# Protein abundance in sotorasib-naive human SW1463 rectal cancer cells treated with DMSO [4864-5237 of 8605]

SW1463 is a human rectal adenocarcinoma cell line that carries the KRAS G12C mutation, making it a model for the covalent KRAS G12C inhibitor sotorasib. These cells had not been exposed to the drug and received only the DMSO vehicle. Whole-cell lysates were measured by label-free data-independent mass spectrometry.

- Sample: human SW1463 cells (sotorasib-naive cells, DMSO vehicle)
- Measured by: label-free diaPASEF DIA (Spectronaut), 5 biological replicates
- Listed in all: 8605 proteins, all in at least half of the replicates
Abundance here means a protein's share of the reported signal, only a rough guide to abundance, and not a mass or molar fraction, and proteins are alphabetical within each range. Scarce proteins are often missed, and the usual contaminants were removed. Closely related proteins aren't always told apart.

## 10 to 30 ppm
AAK1 (AP2 associated kinase 1); ABCC5 (ATP-binding cassette sub-family C member 5); ABHD13 (Protein ABHD13); ABHD17C (Alpha/beta hydrolase domain-containing protein 17C); ABHD6 (Monoacylglycerol lipase ABHD6); ADA (Adenosine deaminase); ADCY3 (Adenylate cyclase type 3); ADO (2-aminoethanethiol dioxygenase); AFG2B (ATPase family gene 2 protein homolog B); AGO3 (Protein argonaute-3); AHNAK2 (Protein AHNAK2); AKAP9 (A-kinase anchor protein 9); ALG8 (Dolichyl pyrophosphate Glc1Man9GlcNAc2 alpha-1,3-glucosyltransferase); ALKBH4 (Alpha-ketoglutarate-dependent dioxygenase alkB homolog 4); AMOTL1 (Angiomotin-like protein 1); ANK2 (Ankyrin 2); ANKLE2 (Ankyrin repeat and LEM domain-containing protein 2); ANKRD13A (Ankyrin repeat domain-containing protein 13A); AP5Z1 (AP-5 complex subunit zeta-1); APH1A (Gamma-secretase subunit APH-1A); APOE (Apolipoprotein E); ARFGEF3 (Brefeldin A-inhibited guanine nucleotide-exchange protein 3); ARHGAP29 (Rho GTPase-activating protein 29); ARHGAP35 (Rho GTPase-activating protein 35); ARID2 (AT-rich interactive domain-containing protein 2); ARL2BP (ADP-ribosylation factor-like protein 2-binding protein); ARRDC3 (Arrestin domain-containing protein 3); ARSD (Arylsulfatase D).
ATG2A (Autophagy-related protein 2 homolog A); AURKB (Aurora kinase B); BACE2 (Beta-secretase 2); BAK1 (Bcl-2 homologous antagonist/killer); BCAR1 (Breast cancer anti-estrogen resistance protein 1); BCL10 (B-cell lymphoma/leukemia 10); BIRC5 (Baculoviral IAP repeat-containing protein 5); BOD1L1 (Biorientation of chromosomes in cell division 1 like 1); BORCS5 (BLOC-1-related complex subunit 5); C19orf47 (Chromosome 19 open reading frame 47); C9orf78 (Splicing factor C9orf78); CALCOCO2 (Calcium-binding and coiled-coil domain-containing protein 2); CAMKK2 (Calcium/calmodulin-dependent protein kinase kinase 2); CBL (E3 ubiquitin-protein ligase CBL); CCDC137 (Coiled-coil domain-containing protein 137); CCDC18 (Coiled-coil domain-containing protein 18); CD58 (Lymphocyte function-associated antigen 3); CD59 (CD59 glycoprotein); CDA (Cytidine deaminase); CDC42EP4 (Cdc42 effector protein 4); CDCA8 (Borealin); CDK16 (Cyclin-dependent kinase 16); CDK8 (Cyclin-dependent kinase 8); CERS5 (Ceramide synthase 5); CFTR (Cystic fibrosis transmembrane conductance regulator); CHAC2 (Glutathione-specific gamma-glutamylcyclotransferase 2); CHCHD6 (Coiled-coil-helix-coiled-coil-helix domain containing 6); CHD7 (Chromodomain-helicase-DNA-binding protein 7).
CHM (Rab proteins geranylgeranyltransferase component A 1); CHMP4A (Charged multivesicular body protein 4A); COMMD3 (COMM domain-containing protein 3); COX11 (Cytochrome c oxidase assembly protein COX11, mitochondrial); COX19 (Cytochrome c oxidase assembly protein COX19); CRYBG2 (Crystallin beta-gamma domain containing 2); CYBC1 (Cytochrome b-245 chaperone 1); DACH1 (Dachshund homolog 1); DAXX (Death domain-associated protein 6); DCTN5 (Dynactin subunit 5); DDX19B (ATP-dependent RNA helicase DDX19B); DERL2 (Derlin-2); DGKA (Diacylglycerol kinase alpha); DGKH (Diacylglycerol kinase eta); DGUOK (Deoxyguanosine kinase, mitochondrial); DHX32 (Putative pre-mRNA-splicing factor ATP-dependent RNA helicase DHX32); DMAC2 (Distal membrane-arm assembly complex protein 2); DNAJB6 (DnaJ homolog subfamily B member 6); DNLZ (DNL-type zinc finger protein); DOHH (Deoxyhypusine hydroxylase); DPH6 (Diphthine--ammonia ligase); DPY30 (Protein dpy-30 homolog); DTWD2 (tRNA-uridine aminocarboxypropyltransferase 2); DXO (Decapping and exoribonuclease protein); DYM (Dymeclin); EEF2K (Eukaryotic elongation factor 2 kinase); EEPD1 (Endonuclease/exonuclease/phosphatase family domain-containing protein 1); EFNB1 (Ephrin-B1).
EGFR (Epidermal growth factor receptor); ELAPOR1 (Endosome/lysosome-associated apoptosis and autophagy regulator 1); ELL (RNA polymerase II elongation factor ELL); ELOA (Elongin-A); ELP6 (Elongator complex protein 6); ENTPD2 (Ectonucleoside triphosphate diphosphohydrolase 2); ENTPD5 (Nucleoside diphosphate phosphatase ENTPD5); EP300 (Histone acetyltransferase p300); EPN1 (Epsin-1); FADD (FAS-associated death domain protein); FADS1 (Acyl-CoA (8-3)-desaturase); FAM120B (Constitutive coactivator of peroxisome proliferator-activated receptor gamma); FAM177A1 (Protein FAM177A1); FAM234A (Protein FAM234A); FAM3A (Protein FAM3A); FAM50A (Protein FAM50A); FAM83E (Protein FAM83E); FAM98C (Protein FAM98C); FANCD2 (Fanconi anemia group D2 protein); FBXL17 (F-box/LRR-repeat protein 17); FBXL8 (F-box/LRR-repeat protein 8); FCGRT (IgG receptor FcRn large subunit p51); FIG4 (Polyphosphoinositide phosphatase); FNBP1L (Formin-binding protein 1-like); FNTB (Protein farnesyltransferase subunit beta); FOXP4 (Forkhead box protein P4); FPGT (Fucose-1-phosphate guanylyltransferase); FRMD6 (FERM domain-containing protein 6).
FRYL (Protein furry homolog-like); GALT (Galactose-1-phosphate uridylyltransferase); GCC2 (GRIP and coiled-coil domain-containing protein 2); GEMIN6 (Gem-associated protein 6); GGA3 (ADP-ribosylation factor-binding protein GGA3); GINS1 (DNA replication complex GINS protein PSF1); GIT2 (ARF GTPase-activating protein GIT2); GJB1 (Gap junction beta-1 protein); GLCE (D-glucuronyl C5-epimerase); GLRX2 (Glutaredoxin-2, mitochondrial); GLS2 (Glutaminase liver isoform, mitochondrial); GMEB2 (Glucocorticoid modulatory element-binding protein 2); GPN2 (GPN-loop GTPase 2); GSTM1 (Glutathione S-transferase Mu 1); HAUS4 (HAUS augmin-like complex subunit 4); HELZ (Helicase with zinc finger); HEMK2 (Methyltransferase HEMK2); HERC2 (E3 ubiquitin-protein ligase HERC2); HERPUD1 (Homocysteine-responsive endoplasmic reticulum-resident ubiquitin-like domain member 1 protein); HGFAC (Hepatocyte growth factor activator serine protease); HIRA (Protein HIRA); HMGN2 (Non-histone chromosomal protein HMG-17); HPCAL1 (Hippocalcin-like protein 1); HSPA2 (Heat shock-related 70 kDa protein 2); IBTK (Inhibitor of Bruton tyrosine kinase); IMUP (Immortalization up-regulated protein); INO80E (INO80 complex subunit E); INPP4B (Inositol polyphosphate 4-phosphatase type II).
INPP5F (Phosphatidylinositide phosphatase SAC2); INTS8 (Integrator complex subunit 8); IPO13 (Importin-13); ISCA1 (Iron-sulfur cluster assembly 1 homolog, mitochondrial); ISG20L2 (Interferon-stimulated 20 kDa exonuclease-like 2); JAK1 (Tyrosine-protein kinase JAK1); KALRN (Kalirin); KANK1 (KN motif and ankyrin repeat domains 1); KAT2A (Histone acetyltransferase KAT2A); KATNB1 (Katanin p80 WD40 repeat-containing subunit B1); KCTD10 (BTB/POZ domain-containing adapter for CUL3-mediated RhoA degradation protein 3); KDM6A (Lysine-specific demethylase 6A); KIDINS220 (Kinase D-interacting substrate of 220 kDa); KIF1A (Kinesin-like protein KIF1A); KNOP1 (Lysine-rich nucleolar protein 1); KXD1 (KxDL motif-containing protein 1); LAMA2 (Laminin subunit alpha-2); LAMC1 (Laminin subunit gamma-1); LEO1 (RNA polymerase-associated protein LEO1); LGALS8 (Galectin-8); LIG4 (DNA ligase 4); LLPH (Protein LLP homolog); LMAN2L (VIP36-like protein); LNX2 (Ligand of Numb protein X 2); LRP4 (Low-density lipoprotein receptor-related protein 4); LRRC8A (Volume-regulated anion channel subunit LRRC8A); MAD2L1BP (MAD2L1-binding protein); MAFF (Transcription factor MafF).
MAP1LC3B2/MAP1LC3B (Microtubule-associated protein 1 light chain 3 beta 2); MAP3K4 (Mitogen-activated protein kinase kinase kinase 4); MAPK8 (Mitogen-activated protein kinase 8); MARVELD3 (MARVEL domain-containing protein 3); MCFD2 (Multiple coagulation factor deficiency protein 2); MEAK7 (MTOR-associated protein MEAK7); MED18 (Mediator of RNA polymerase II transcription subunit 18); METTL14 (N(6)-adenosine-methyltransferase non-catalytic subunit METTL14); METTL21A (Protein N-lysine methyltransferase METTL21A); MGAT1 (Alpha-1,3-mannosyl-glycoprotein 2-beta-N-acetylglucosaminyltransferase); MGMT (Methylated-DNA--protein-cysteine methyltransferase); MIB1 (E3 ubiquitin-protein ligase MIB1); MID1IP1 (Mid1-interacting protein 1); MKLN1 (Muskelin); MME (Neprilysin); MNAT1 (CDK-activating kinase assembly factor MAT1); MOCOS (Molybdenum cofactor sulfurase); MPG (DNA-3-methyladenine glycosylase); MPV17L2 (Mpv17-like protein 2); MPZL1 (Myelin protein zero-like protein 1); MRPL33 (Large ribosomal subunit protein bL33m); MRPL42 (Large ribosomal subunit protein mL42); MRPS18C (Small ribosomal subunit protein bS18m); MT-CO1 (Cytochrome c oxidase subunit 1); MTHFS (5-formyltetrahydrofolate cyclo-ligase); MTHFSD (Methenyltetrahydrofolate synthase domain-containing protein); MTMR1 (Phosphatidylinositol-3-phosphate phosphatase MTMR1); MTMR12 (Myotubularin-related protein 12).
MTR (Methionine synthase); MTRR (Methionine synthase reductase); MYC (Myc proto-oncogene protein); MYO19 (Unconventional myosin-XIX); NAGS (N-acetylglutamate synthase, mitochondrial); NCDN (Neurochondrin); NDFIP2 (Nedd4 family interacting protein 2); NDUFA7 (NADH dehydrogenase [ubiquinone] 1 alpha subcomplex subunit 7); NDUFB2 (NADH dehydrogenase [ubiquinone] 1 beta subcomplex subunit 2, mitochondrial); NDUFB7 (NADH dehydrogenase [ubiquinone] 1 beta subcomplex subunit 7); NECTIN1 (Nectin-1); NEK3 (Serine/threonine-protein kinase Nek3); NF1 (Neurofibromin); NFIA (Nuclear factor 1); NFKBIA (NF-kappa-B inhibitor alpha); NKTR (NK-tumor recognition protein); NOL3 (Nucleolar protein 3); NOPCHAP1 (NOP protein chaperone 1); NR2C2AP (Nuclear receptor 2C2-associated protein); NR2F6 (Nuclear receptor subfamily 2 group F member 6); NSMCE3 (Non-structural maintenance of chromosomes element 3 homolog); NTHL1 (Endonuclease III-like protein 1); NUDT15 (Nucleotide triphosphate diphosphatase NUDT15); NUDT4 (Diphosphoinositol polyphosphate phosphohydrolase 2); NUDT4B/NUDT4 (Diphosphoinositol polyphosphate phosphohydrolase NUDT4B); NUFIP1 (FMR1-interacting protein NUFIP1); NVL (Nuclear valosin-containing protein-like); OPA3 (Optic atrophy 3 protein).
OSBPL1A (Oxysterol-binding protein-related protein 1); OSGEPL1 (tRNA N6-adenosine threonylcarbamoyltransferase, mitochondrial); P4HA2 (Prolyl 4-hydroxylase subunit alpha-2); PACC1 (Proton-activated chloride channel); PACS1 (Phosphofurin acidic cluster sorting protein 1); PARP2 (Poly [ADP-ribose] polymerase 2); PARVB (Beta-parvin); PBLD (Phenazine biosynthesis-like domain-containing protein); PCBD2 (Pterin-4-alpha-carbinolamine dehydratase 2); PCSK9 (Proprotein convertase subtilisin/kexin type 9); PDCD2 (Programmed cell death protein 2); PDCL (Phosducin-like protein); PDSS2 (All trans-polyprenyl-diphosphate synthase PDSS2); PDZK1 (Na(+)/H(+) exchange regulatory cofactor NHE-RF3); PET117 (Protein PET117 homolog, mitochondrial); PEX19 (Peroxisomal biogenesis factor 19); PGAP2 (Acyltransferase PGAP2); PGPEP1 (Pyroglutamyl-peptidase 1); PHC3 (Polyhomeotic-like protein 3); PHF10 (PHD finger protein 10); PIK3CB (Phosphatidylinositol 4,5-bisphosphate 3-kinase catalytic subunit beta isoform); PISD (Phosphatidylserine decarboxylase proenzyme, mitochondrial); PNPLA8 (Calcium-independent phospholipase A2-gamma); POLE (DNA polymerase epsilon catalytic subunit A); PPDPF (Pancreatic progenitor cell differentiation and proliferation factor); PPOX (Protoporphyrinogen oxidase); PPP1R11 (E3 ubiquitin-protein ligase PPP1R11); PPP1R9B (Neurabin-2).
PPP4R2 (Serine/threonine-protein phosphatase 4 regulatory subunit 2); PRCC (Proline-rich protein PRCC); PRKAR1B (cAMP-dependent protein kinase type I-beta regulatory subunit); PRKCZ (Protein kinase C zeta type); PRKD2 (Serine/threonine-protein kinase D2); PRUNE1 (Exopolyphosphatase PRUNE1); PTPN12 (Tyrosine-protein phosphatase non-receptor type 12); PTPRA (Receptor-type tyrosine-protein phosphatase alpha); PUDP (Pseudouridine-5'-phosphatase); R3HDM2 (R3H domain-containing protein 2); RAB11FIP1 (Rab11 family-interacting protein 1); RAB17 (Ras-related protein Rab-17); RAB29 (Ras-related protein Rab-7L1); RABGAP1L (RAB GTPase activating protein 1 like); RABGEF1 (Rab5 GDP/GTP exchange factor); RALGAPA2 (Ral GTPase-activating protein subunit alpha-2); RANGRF (Ran guanine nucleotide release factor); RASSF7 (Ras association domain-containing protein 7); RBIS (Ribosomal biogenesis factor); RBM45 (RNA-binding protein 45); RCOR1 (REST corepressor 1); RCOR3 (REST corepressor 3); RNF14 (E3 ubiquitin-protein ligase RNF14); RNF185 (E3 ubiquitin-protein ligase RNF185); RPAP1 (RNA polymerase II-associated protein 1); RPGR (X-linked retinitis pigmentosa GTPase regulator); RPL37 (Large ribosomal subunit protein eL37); RPP25 (Ribonuclease P protein subunit p25).
RPS19BP1 (Active regulator of SIRT1); RRP7A (Ribosomal RNA-processing protein 7 homolog A); RSBN1 (Lysine-specific demethylase 9); RSBN1L (Lysine-specific demethylase RSBN1L); SAC3D1 (SAC3 domain containing 1); SAMD1 (Sterile alpha motif domain-containing protein 1); SARG (Specifically androgen-regulated gene protein); SDF2 (Stromal cell-derived factor 2); SDHAF2 (Succinate dehydrogenase assembly factor 2, mitochondrial); SEC14L1 (SEC14-like protein 1); SEC22A (Vesicle-trafficking protein SEC22a); SERF2 (Small EDRK-rich factor 2); SERINC5 (Serine incorporator 5); SHOC2 (Leucine-rich repeat protein SHOC-2); SIL1 (Nucleotide exchange factor SIL1); SLAIN2 (SLAIN motif-containing protein 2); SLC30A5 (Proton-coupled zinc antiporter SLC30A5); SLC4A7 (Sodium bicarbonate cotransporter 3); SMAD1 (Mothers against decapentaplegic homolog 1); SMAD4 (Mothers against decapentaplegic homolog 4); SMG1 (Serine/threonine-protein kinase SMG1); SMIM26 (Small integral membrane protein 26); SMYD3 (Histone-lysine N-methyltransferase SMYD3); SNIP1 (Smad nuclear-interacting protein 1); SNRNP27 (U4/U6.U5 small nuclear ribonucleoprotein 27 kDa protein); SNX30 (Sorting nexin-30); SNX7 (Sorting nexin-7); SOWAHC (Ankyrin repeat domain-containing protein SOWAHC).
SPAST (Spastin); SSU72 (RNA polymerase II subunit A C-terminal domain phosphatase SSU72); STARD7 (StAR-related lipid transfer protein 7, mitochondrial); STRIP2 (Striatin-interacting protein 2); SVIL (Supervillin); TADA1 (Transcriptional adapter 1); TAF7 (Transcription initiation factor TFIID subunit 7); TARBP1 (tRNA (guanosine(18)-2'-O)-methyltransferase TARBP1); TBC1D10B (TBC1 domain family member 10B); TBC1D22A (TBC1 domain family member 22A); TBP (TATA-box-binding protein); TDRKH (Tudor and KH domain-containing protein); TEFM (Transcription elongation factor, mitochondrial); TFDP1 (Transcription factor Dp-1); THEM4 (Acyl-coenzyme A thioesterase THEM4); TLK2 (Serine/threonine-protein kinase tousled-like 2); TMEM102 (Transmembrane protein 102); TMEM160 (Transmembrane protein 160); TMEM161A (Transmembrane protein 161A); TMEM179B (Transmembrane protein 179B); TMPRSS2 (Transmembrane protease serine 2); TOR2A (Torsin-2A); TP53I11 (Tumor protein p53-inducible protein 11); TPPP3 (Tubulin polymerization-promoting protein family member 3); TPRN (Taperin); TRAPPC10 (Trafficking protein particle complex subunit 10); TRAPPC11 (Trafficking protein particle complex subunit 11); TRAPPC13 (Trafficking protein particle complex subunit 13).
TRAPPC2/TRAPPC2B (Trafficking protein particle complex subunit 2); TRIM27 (Zinc finger protein RFP); TRIM3 (Tripartite motif-containing protein 3); TRIM65 (E3 ubiquitin-protein ligase TRIM65); TRIT1 (tRNA dimethylallyltransferase); TRMT13 (tRNA:m(4)X modification enzyme TRM13 homolog); TRNAU1AP (tRNA selenocysteine 1-associated protein 1); TTC13 (Tetratricopeptide repeat protein 13); TTC5 (Tetratricopeptide repeat protein 5); TTF2 (Transcription termination factor 2); TUBAL3 (Tubulin alpha chain-like 3); TXN2 (Thioredoxin, mitochondrial); TXNRD2 (Thioredoxin reductase 2, mitochondrial); UBE2G1 (Ubiquitin-conjugating enzyme E2 G1); UNC93B1 (Protein unc-93 homolog B1); UQCC3 (Ubiquinol-cytochrome-c reductase complex assembly factor 3); UQCC6 (Ubiquinol-cytochrome c reductase complex assembly factor 6); USE1 (Vesicle transport protein USE1); USP40 (Ubiquitin specific peptidase 40); UVRAG (UV radiation resistance-associated gene protein); VPS37C (Vacuolar protein sorting-associated protein 37C); WASHC2A (WASH complex subunit 2A); WASHC3 (WASH complex subunit 3); WDR44 (WD repeat-containing protein 44); XPNPEP2 (Xaa-Pro aminopeptidase 2); YAP1 (Transcriptional coactivator YAP1); YBX2 (Y-box-binding protein 2); YOD1 (Ubiquitin thioesterase OTU1).
YTHDF1 (YTH domain-containing family protein 1); ZC3H4 (Zinc finger CCCH domain-containing protein 4); ZC3HC1 (Zinc finger C3HC-type protein 1); ZCCHC3 (Zinc finger CCHC domain-containing protein 3); ZCRB1 (Zinc finger CCHC-type and RNA-binding motif-containing protein 1); ZDHHC5 (Palmitoyltransferase ZDHHC5); ZFC3H1 (Zinc finger C3H1 domain-containing protein); ZFP36L2 (mRNA decay activator protein ZFP36L2); ZNFX1 (NFX1-type zinc finger-containing protein 1); ZNHIT6 (Box C/D snoRNA protein 1).